== PS 37:3 ==

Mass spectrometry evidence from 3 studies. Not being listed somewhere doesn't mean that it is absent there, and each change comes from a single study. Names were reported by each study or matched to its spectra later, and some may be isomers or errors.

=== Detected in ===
Huh-7 Lok cells (Homo sapiens)  1 study
frontal cortex (Homo sapiens)  1 study

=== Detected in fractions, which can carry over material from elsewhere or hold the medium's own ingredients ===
frontal cortex, extracellular vesicles (Homo sapiens)  1 study

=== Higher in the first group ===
db/db diabetic vs db/m control — sciatic nerve of mice — 2.1× (n=10)